Protein abundance in low-light-grown protonema of the moss Physcomitrium patens (wild-type background) (rows 1–205 of 1643)

Protonema is the filamentous, chloroplast-rich juvenile stage of the moss Physcomitrium (Physcomitrella) patens. These plants were grown under low light and carry a plastid-targeted glutaredoxin-roGFP2 fusion, a fluorescent sensor that reports the redox state of the stromal glutathione pool, in an otherwise wild-type background. They were extracted whole and served as the reference for a study of the plastid/mitochondrial glutathione reductase isoform GR1, which keeps stromal glutathione highly reduced.

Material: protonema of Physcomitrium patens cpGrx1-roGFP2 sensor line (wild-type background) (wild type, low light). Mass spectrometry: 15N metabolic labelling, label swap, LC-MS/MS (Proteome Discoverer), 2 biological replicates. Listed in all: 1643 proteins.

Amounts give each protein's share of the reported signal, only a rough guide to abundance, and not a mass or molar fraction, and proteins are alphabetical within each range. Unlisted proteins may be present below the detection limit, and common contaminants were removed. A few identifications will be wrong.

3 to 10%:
NP_904194.1 rbcL ribulose-1,5-bisphosphate carboxylase/oxygenase large subunit (PhpapaCp031)
Phypa_449536 protein sequence for chlorophyll a b binding (Pp1s186_25V6.2)

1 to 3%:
NP_904175.1 psbB photosystem II 47 kDa protein (PhpapaCp012)
NP_904202.1 psaA photosystem I P700 chlorophyll a apoprotein A1 (PhpapaCp039)
NP_904206.1 psbC photosystem II 44 kDa protein (PhpapaCp043)
NP_904209.1 psbA photosystem II protein D1 (PhpapaCp046)
NP_904216.1 atpA ATP synthase CF1 alpha subunit (PhpapaCp053)
Phypa_447200 protein sequence for chlorophyll a-b binding protein 6a (Pp1s158_109V6.1)
Phypa_450552 protein sequence for ribulose bisphosphate carboxylase oxygenase activase chloroplast (Pp1s199_130V6.2)
Phypa_427173 protein sequence for light-harvesting complex ii protein lhcb2 (Pp1s19_13V6.2)
Phypa_450885 protein sequence for ribulose- -bisphosphate carboxylase oxygenase small subunit (Pp1s204_96V6.1)
Phypa_454224 protein sequence for chlorophyll a b binding (Pp1s256_10V6.1)
Phypa_454644 protein sequence for glyceraldehyde-3-phosphate dehydrogenase (Pp1s264_65V6.1)
Phypa_430724 (Pp1s34_442V6.1)
Phypa_460208 protein sequence for gene lox1 lipoxygenase (Pp1s419_6V6.1)
Phypa_460215 protein sequence for gene lox8a Putative lipoxygenase 5 (Pp1s419_7V6.1)
Phypa_460984 protein sequence for chlorophyll a b binding (Pp1s472_14V6.1)
Phypa_461595 protein sequence for light-harvesting complex ii protein lhcb5 (Pp1s628_7V6.1)

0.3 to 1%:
NP_904183.1 psbE photosystem II protein V (PhpapaCp020)
NP_904189.1 petA cytochrome f (PhpapaCp026)
NP_904195.1 atpB ATP synthase CF1 beta subunit (PhpapaCp032)
NP_904203.1 psaB photosystem I P700 chlorophyll a apoprotein A2 (PhpapaCp040)
NP_904207.1 psbD photosystem II protein D2 (PhpapaCp044)
Phypa_425108 protein sequence for oxygen-evolving enhancer protein chloroplast (Pp1s11_39V6.2)
Phypa_443587 protein sequence for transketolase 1 (Pp1s120_164V6.1)
Phypa_189028 protein sequence for polyubiquitin 2 (Pp1s127_93V6.1)
Phypa_444678 protein sequence for ferredoxin--nadp+ reductase-like protein (Pp1s131_175V6.1)
Phypa_425675 protein sequence for chlorophyll a b binding (Pp1s13_200V6.1)
Phypa_450709 protein sequence for phosphoglycerate kinase (Pp1s201_82V6.2)
Phypa_452062 protein sequence for heat shock protein 90 (Pp1s220_83V6.1)
Phypa_453463 protein sequence for glutamine synthetase (Pp1s241_33V6.1)
Phypa_453605 protein sequence for s-adenosylmethionine synthetase (Pp1s244_70V6.1)
Phypa_454157 protein sequence for light-harvesting complex ii protein lhcb3 (Pp1s254_3V6.1)
Phypa_428928 protein sequence for light-harvesting complex ii protein lhcb2 (Pp1s27_97V6.1)
Phypa_422594 protein sequence for heat shock protein 70 (Pp1s2_216V6.1)
Phypa_430232 protein sequence for chlorophyll a-b binding protein (Pp1s32_1V6.1)
Phypa_430496 protein sequence for vitamin-b12 independent methionine 5-methyltetrahydropteroyltriglutamate-homocysteine (Pp1s33_110V6.1)
Phypa_430362 protein sequence for Fructose-bisphosphate aldolase, chloroplast precursor (ALDP) [no tax name] (Pp1s33_389V6.1)
Phypa_458267 protein sequence for photosystem i subunit iii (Pp1s345_25V6.1)
Phypa_432057 protein sequence for multicopper type 2 (Pp1s40_48V6.5)
Phypa_432305 protein sequence for oxygen-evolving enhancer protein 3-1 (Pp1s41_281V6.1)
Phypa_432618 protein sequence for carbonic anhydrase (Pp1s43_118V6.3)
Phypa_460738 protein sequence for F11A12.5 (Pp1s450_31V6.1)
Phypa_460848 protein sequence for ribulose- -bisphosphate carboxylase oxygenase small subunit (Pp1s459_2V6.2)
Phypa_433580 protein sequence for 2-c-methyl-d-erythritol -cyclodiphosphate synthase (Pp1s49_55V6.1)
Phypa_434153 protein sequence for light-harvesting complex ii protein lhcb2 (Pp1s52_157V6.1)
Phypa_435291 protein sequence for elongation factor 1- (Pp1s59_188V6.2)
Phypa_435623 protein sequence for oxygen-evolving enhancer protein 1 (Pp1s60_65V6.1)
Phypa_437321 protein sequence for alpha tubulin 1 (Pp1s70_210V6.1)
Phypa_438242 protein sequence for psi reaction center subunit ii (Pp1s77_69V6.1)
Phypa_440490 protein sequence for tubulin beta (Pp1s93_136V6.1)

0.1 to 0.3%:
YP_539029.1 atp1 ATP synthase F1 subunit alpha (PhpafMp30)
NP_904217.1 atpF ATP synthase CF0 B subunit (PhpapaCp054)
Phypa_441631 protein sequence for photosystem ii protein (Pp1s101_95V6.2)
Phypa_442425 protein sequence for peroxisomal glycolate oxidase (Pp1s109_241V6.5)
Phypa_424840 protein sequence for 60s ribosomal protein l4 (Pp1s10_102V6.1)
Phypa_443437 protein sequence for aaa-metalloprotease chloroplast precursor (Pp1s118_166V6.1)
Phypa_443621 protein sequence for F2N1.31 (Pp1s120_139V6.1) from Arabidopsis thaliana
Phypa_444133 protein sequence for Hypothetical protein ZK84.1 (Pp1s125_81V6.2) from Caenorhabditis elegans
Phypa_444169 protein sequence for heat shock protein endoplasmic reticulum (Pp1s126_38V6.1)
Phypa_425318 protein sequence for dehydroascorbate reductase (Pp1s12_401V6.1)
Phypa_444788 protein sequence for F21B7.21 (Pp1s131_184V6.1) from Arabidopsis thaliana
Phypa_444943 protein sequence for gene hfo1505 histone h4 (Pp1s133_103V6.1)
Phypa_445050 protein sequence for oxygen-evolving enhancer protein chloroplast (Pp1s135_79V6.1)
Phypa_445186 protein sequence for 40s ribosomal protein (Pp1s136_175V6.1)
Phypa_446186 protein sequence for protochlorophyllide reductase b (Pp1s146_112V6.1)
Phypa_446271 protein sequence for translational elongation factor tu (Pp1s147_106V6.1)
Phypa_425809 protein sequence for ru large subunit-binding protein subunit beta (Pp1s14_298V6.1)
Phypa_446636 protein sequence for ascorbate peroxidase (Pp1s152_82V6.1)
Phypa_446764 protein sequence for heat shock (Pp1s153_153V6.1)
Phypa_446945 protein sequence for chlorophyll a b binding (Pp1s155_34V6.1)
Phypa_447043 protein sequence for mip tip subfamily (Pp1s156_153V6.1)
Phypa_447319 protein sequence for transaldolase (Pp1s159_68V6.2)
Phypa_426295 protein sequence for atp synthase b chain (Pp1s15_26V6.1)
Phypa_426109 protein sequence for photosystem ii 10 kda polypeptide (Pp1s15_409V6.1)
Phypa_426358 protein sequence for glycine cleavage system p-protein (Pp1s15_499V6.1)
Phypa_447891 protein sequence for NDPK1 nucleotide diphosphate kinase 1 protein (Pp1s165_13V6.1)
Phypa_426645 protein sequence for rubisco subunit binding-protein alpha subunit (Pp1s16_322V6.1)
Phypa_449028 protein sequence for alpha-l-fucosidase 2 (Pp1s179_68V6.1)
Phypa_449171 protein sequence for luminal binding protein (Pp1s181_3V6.1)
Phypa_449263 protein sequence for oxygen-evolving enhancer protein 3-1 (Pp1s182_26V6.1)
Phypa_421929 protein sequence for oxygen-evolving enhancer protein 3-1 (Pp1s1_461V6.1)
Phypa_451049 protein sequence for photosystem i reaction center subunit chloroplast (Pp1s206_11V6.1)
Phypa_427481 protein sequence for adenosylhomocysteinase s-adenosyl-l-homocysteine hydrolase (Pp1s20_229V6.1)
Phypa_451541 protein sequence for ferredoxin-dependent glutamate synthase (Pp1s212_44V6.1)
Phypa_451597 protein sequence for lhcsr1 gene for putative chlorophyll a-b binding protein LHCSR1 (Pp1s213_80V6.1)
Phypa_427543 protein sequence for glycine hydroxymethyltransferase (Pp1s21_270V6.1)
Phypa_427605 protein sequence for gene lox6 lipoxygenase (Pp1s21_407V6.1)
Phypa_452201 protein sequence for glucose-6-phosphate dehydrogenase (Pp1s222_130V6.1)
Phypa_452318 protein sequence for phosphoglycerate kinase (Pp1s223_16V6.1)
Phypa_428021 protein sequence for pr10 protein (Pp1s22_322V6.1)
Phypa_453125 protein sequence for pectinesterase ppe8b (Pp1s236_80V6.1)
Phypa_453188 protein sequence for gdp-mannose 3 -epimerase (Pp1s237_14V6.1)
Phypa_453216 protein sequence for monodehydroascorbate reductase (Pp1s237_59V6.4)
Phypa_428186 protein sequence for chlorophyll a-b binding protein of lhcii (Pp1s23_96V6.1)
Phypa_453914 protein sequence for peptidyl-prolyl cis-trans isomerase (Pp1s249_62V6.1)
Phypa_454204 protein sequence for extracellular ca2+ sensing receptor (Pp1s255_55V6.2)
Phypa_454360 protein sequence for ribulose bisphosphate carboxylase oxygenase activase chloroplast (Pp1s258_44V6.2)
Phypa_454455 (Pp1s259_112V6.1)
Phypa_454450 protein sequence for Photosystem II 5 kDa protein, chloroplast precursor (PSII-T) (Light-regulated unknown 11 kDa protein) (Pp1s259_69V6.1) from Gossypium hirsutum
Phypa_428562 protein sequence for papillar cell-specific calnexin (Pp1s25_261V6.1)
Phypa_454669 protein sequence for carbonic anhydrase (Pp1s264_55V6.1)
Phypa_455009 protein sequence for 40s ribosomal protein (Pp1s271_98V6.1)
Phypa_455641 protein sequence for 40s ribosomal protein (Pp1s282_25V6.1)
Phypa_455714 protein sequence for udp-glucose pyrophosphorylase (Pp1s283_22V6.2)
Phypa_455914 protein sequence for atp synthase gamma chain (Pp1s287_61V6.2)
Phypa_429154 protein sequence for chloroplast light-harvesting complex ii protein (Pp1s28_315V6.1)
Phypa_456031 protein sequence for serine hydroxymethyltransferase (Pp1s291_35V6.1)
Phypa_429487 protein sequence for gene rana1 ran-family small GTPase (Pp1s29_119V6.1)
Phypa_429535 protein sequence for 2-cys peroxiredoxin-like protein (Pp1s30_345V6.1)
Phypa_456924 protein sequence for atp synthase beta chain (Pp1s310_30V6.2)
Phypa_429964 protein sequence for Eukaryotic initiation factor 4A-9 (ATP-dependent RNA helicase eIF4A-9) (eIF-4A-9) (Pp1s31_150V6.3) from Nicotiana tabacum
Phypa_457656 protein sequence for ribosomal protein l3 (Pp1s330_36V6.1)
Phypa_457792 protein sequence for photosystem i reaction center subunit iv a (Pp1s334_17V6.1)
Phypa_457955 (Pp1s337_21V6.1)
Phypa_430259 protein sequence for translationally controlled tumor protein (Pp1s33_209V6.1)
Phypa_458271 protein sequence for glutamine synthetase (Pp1s345_10V6.1)
Phypa_458287 protein sequence for vacuolar h+-translocating inorganic pyrophosphatase (Pp1s346_35V6.1)
Phypa_458562 protein sequence for aminotransferase y4ub (Pp1s355_46V6.4)
Phypa_458745 protein sequence for F19G10.14 (Pp1s360_13V6.3) from Arabidopsis thaliana
Phypa_459175 protein sequence for gene hta1506 histone 2 (Pp1s376_22V6.1)
Phypa_431501 protein sequence for m6 family metalloprotease domain protein (Pp1s37_124V6.1)
Phypa_431446 protein sequence for 60s ribosomal protein l2 (Pp1s37_247V6.2)
Phypa_460203 protein sequence for gene lox2 lipoxygenase (Pp1s419_10V6.1)
Phypa_432208 protein sequence for chloroplast sedoheptulose- -bisphosphatase (Pp1s41_162V6.1)
Phypa_432193 protein sequence for photosystem ii 10 kda polypeptide (Pp1s41_264V6.1)
Phypa_460249 protein sequence for protein disulfide-isomerase-like protein (Pp1s422_7V6.2)
Phypa_460279 protein sequence for thylakoid-bound ascorbate peroxidase (Pp1s424_33V6.1)
Phypa_460391 protein sequence for type iii chlorophyll a b-binding protein (Pp1s429_33V6.2)
Phypa_460445 protein sequence for elongation factor 2 (Pp1s431_2V6.2)
Phypa_460476 protein sequence for hypothetical protein (Pp1s433_23V6.2) from Theileria parva
Phypa_460654 protein sequence for vacuolar h+-translocating inorganic pyrophosphatase (Pp1s445_19V6.1)
Phypa_432763 protein sequence for cu-zn superoxide dismutase (Pp1s44_277V6.1)
Phypa_432887 protein sequence for cell division protein 2 (Pp1s44_78V6.1)
Phypa_460748 protein sequence for triose phosphate phosphate translocator (Pp1s450_17V6.1)
Phypa_433225 protein sequence for 40s ribosomal protein s3a (Pp1s46_147V6.1)
Phypa_433600 protein sequence for thylakoid membrane phosphoprotein 14 chloroplast (Pp1s49_42V6.1)
Phypa_423115 protein sequence for psi reaction center subunit ii (Pp1s4_321V6.1)
Phypa_461335 protein sequence for Dmel_CG9682 (Pp1s517_11V6.2) from Drosophila melanogaster
Phypa_436396 (Pp1s65_130V6.1)
Phypa_437150 protein sequence for carrier protein (Pp1s69_29V6.1)
Phypa_437462 protein sequence for non-symbiotic hemoglobin class 1 (Pp1s71_207V6.1)
Phypa_437636 protein sequence for plastid transketolase (Pp1s72_25V6.1)
Phypa_437587 protein sequence for allene oxide synthase (Pp1s72_301V6.1)
Phypa_437705 protein sequence for 14-3-3 protein (Pp1s73_90V6.1)
Phypa_438842 protein sequence for atpase aaa-2 domain protein (Pp1s81_51V6.1)
Phypa_440322 protein sequence for mitochondrial nad-dependent malate dehydrogenase (Pp1s91_247V6.1)
Phypa_440330 protein sequence for precursor of carboxylase t-protein glycine decarboxylase complex (Pp1s91_92V6.1)
Phypa_441074 protein sequence for gene htb1504 histone h2b (Pp1s98_232V6.1)
Phypa_424612 protein sequence for threonine endopeptidase (Pp1s9_38V6.1)

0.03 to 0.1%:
NP_904171.1 petB cytochrome b6 (PhpapaCp008)
NP_904196.1 atpE ATP synthase CF1 epsilon subunit (PhpapaCp033)
Phypa_441384 protein sequence for chaperone protein (Pp1s100_36V6.1)
Phypa_442111 protein sequence for vacuolar h+-translocating inorganic pyrophosphatase (Pp1s105_42V6.2)
Phypa_444000 protein sequence for CG2839 (Pp1s124_76V6.1) from Drosophila melanogaster
Phypa_425393 protein sequence for unknown (Pp1s12_379V6.1) from Picea sitchensis
Phypa_444857 protein sequence for chloroplast-localized ptr -binding protein1 (Pp1s132_186V6.1)
Phypa_445473 protein sequence for 50s ribosomal protein l6 (Pp1s138_83V6.1)
Phypa_446272 protein sequence for F9F8.6 (Pp1s147_10V6.1) from Arabidopsis thaliana
Phypa_426419 protein sequence for Thylakoid membrane phosphoprotein 14 kDa, chloroplast precursor (Pp1s15_328V6.1) from Arabidopsis thaliana
Phypa_426220 protein sequence for hydroxycinnamoyl shikimate quinate hydroxycinnamoyltransferase (Pp1s15_356V6.1)
Phypa_447829 protein sequence for alanyl-trna synthetase (Pp1s164_16V6.2)
Phypa_447918 protein sequence for 60s ribosomal protein (Pp1s165_40V6.1)
Phypa_448335 protein sequence for pyruvate kinase (Pp1s170_89V6.2)
Phypa_448488 protein sequence for elongation factor 1-gamma 3 (Pp1s172_22V6.1)
Phypa_426798 protein sequence for alpha-l-fucosidase 2 (Pp1s17_355V6.1)
Phypa_426841 protein sequence for oas-tl4 cysteine synthase (Pp1s17_59V6.1)
Phypa_449741 protein sequence for photosystem ii stability assembly factor hcf136 (Pp1s189_18V6.1)
Phypa_427261 protein sequence for aminotransferase 2 (Pp1s19_25V6.1)
Phypa_422143 protein sequence for F28O16.5 (Pp1s1_405V6.2) from Arabidopsis thaliana
Phypa_421916 protein sequence for enolase (Pp1s1_526V6.1)
Phypa_427364 protein sequence for phosphoribulokinase precursor (Pp1s20_273V6.1)
Phypa_427465 protein sequence for geranylgeranyl reductase (Pp1s20_284V6.1)
Phypa_451475 protein sequence for monodehydroascorbate reductase (Pp1s211_74V6.3)
Phypa_451540 protein sequence for threonine endopeptidase (Pp1s212_34V6.1)
Phypa_451684 protein sequence for nitrite reductase (Pp1s214_53V6.2)
Phypa_427555 protein sequence for 60s ribosomal protein l13-2 (Pp1s21_106V6.1)
Phypa_427676 protein sequence for 40s ribosomal protein s11 (Pp1s21_269V6.1)
Phypa_427736 protein sequence for 40s ribosomal protein s19 (Pp1s21_363V6.1)
Phypa_454123 protein sequence for cytoplasmic aconitate hydratase (Pp1s253_16V6.1)
Phypa_454142 protein sequence for 40S ribosomal protein S6 (Pp1s253_37V6.1) from Asparagus officinalis
Phypa_454147 protein sequence for chloroplast precursor (Pp1s254_25V6.1)
Phypa_455066 protein sequence for mitochondrial f1- gamma subunit (Pp1s272_34V6.1)
Phypa_455857 protein sequence for dicarboxylate tricarboxylate carrier (Pp1s287_29V6.1)
Pp1s348_22V6.2
Phypa_431607 protein sequence for ribosomal protein (Pp1s38_329V6.1)
Phypa_431953 protein sequence for protein disulfide-isomerase-like protein (Pp1s39_223V6.1)
Phypa_422851 protein sequence for glyceraldehyde-3-phosphate dehydrogenase (Pp1s3_238V6.2)
Phypa_432100 protein sequence for glutamine synthetase (Pp1s40_17V6.1)
Phypa_432144 protein sequence for 60s ribosomal protein l10a-1 (Pp1s40_297V6.1)
Phypa_460304 protein sequence for geranylgeranyl reductase (Pp1s425_20V6.2)
Phypa_110667 protein sequence for contains ESTs AU070561(S3985),D23584(C3044) (Pp1s456_22V6.1) from Oryza sativa
Phypa_433340 protein sequence for acyl- synthetase (Pp1s47_161V6.1)
Phypa_434632 protein sequence for mrna-binding protein (Pp1s55_140V6.1)
Phypa_435124 protein sequence for phospholipase d (Pp1s58_143V6.1)
Phypa_423505 protein sequence for ribulose bisphosphate carboxylase oxygenase activase chloroplast (Pp1s5_83V6.2)
Phypa_435804 protein sequence for mitochondrial phosphate carrier protein (Pp1s61_90V6.1)
Phypa_436608 protein sequence for 6-phosphogluconate dehydrogenase (Pp1s66_184V6.1)
Phypa_437497 protein sequence for nad-dependent epimerase dehydratase (Pp1s71_283V6.1)
Phypa_437813 protein sequence for T7F6.22 (Pp1s74_70V6.1) from Arabidopsis thaliana
Phypa_439612 protein sequence for glyceraldehyde-3-phosphate dehydrogenase (Pp1s86_156V6.1)
Phypa_424324 protein sequence for carbohydrate-binding module family 45 protein (Pp1s8_70V6.1)
Phypa_440959 protein sequence for 40s ribosomal protein s13 (Pp1s97_272V6.1)
Phypa_440990 protein sequence for glp5 gene for putative germin-like protein GLP5 (Pp1s97_59V6.1)
Phypa_441162 protein sequence for mtlpd2 (lipoamide dehydrogenase 2) atp binding dihydrolipoyl dehydrogenase (Pp1s98_132V6.1)

The most abundant proteins are dominated by the photosynthetic apparatus: the Rubisco large and small subunits, many chlorophyll a/b-binding light-harvesting proteins, and plastid-encoded photosystem I and II core subunits such as PsbA, PsbC and PsaA. Lipoxygenases LOX1 and LOX8a also rank unusually high, alongside Calvin cycle enzymes such as glyceraldehyde-3-phosphate dehydrogenase, fructose-bisphosphate aldolase and transketolase.